## Gallus gallus NADH dehydrogenase [ubiquinone] iron-sulfur protein 4, mitochondrial (NDUFS4)

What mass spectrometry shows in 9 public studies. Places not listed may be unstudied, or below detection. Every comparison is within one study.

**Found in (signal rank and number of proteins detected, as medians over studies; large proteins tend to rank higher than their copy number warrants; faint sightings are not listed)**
- liver; rank 560 of 3300 (2 studies, 460 to 660)
- brain; rank 1200 of 6300 (1 study)
- midbrain; rank 1300 of 5800 (1 study)
- DT40 cells; rank 1400 of 6100 (1 study)
- skeletal muscle; rank 600 of 1000 (1 study)
- breast muscle; rank 740 of 1300 (1 study)
- chondrogenic micromass culture; rank 1900 of 5900 (1 study)
- bursa of Fabricius (Gallus gallus with Reticuloendotheliosis virus); rank 1900 of 5600 (1 study)

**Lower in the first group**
- chondrogenic micromass cultures from chicken embryonic limb bud chondroprogenitor cells; day 15 vs day 1 of chondrogenic culture: 2.7× (n=3)
- chondrogenic micromass cultures from chicken embryonic limb bud chondroprogenitor cells; day 6 vs day 1 of chondrogenic culture: 3.7× (n=3)

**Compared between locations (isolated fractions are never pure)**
- Gallus gallus embryo cells; migrasomes (trypsin) vs cell body: 2.6× higher (n=2)